Ribose-5-phosphate isomerase A 1 (rpiA1), Yersinia pestis

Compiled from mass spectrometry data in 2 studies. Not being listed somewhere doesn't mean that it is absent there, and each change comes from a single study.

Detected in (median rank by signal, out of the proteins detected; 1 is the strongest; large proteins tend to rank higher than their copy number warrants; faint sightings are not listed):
  flea proventriculus (Yersinia pestis with Xenopsylla cheopis) [#520 of 1300 (1 study)]
  cultured cells [#1000 of 1600 (1 study)]

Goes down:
  hdfR deletion vs wild type, grown at 37 °C, in Yersinia pestis KIM10+ grown in LB broth at 37 °C to mid-exponential phase: 2x (n=5)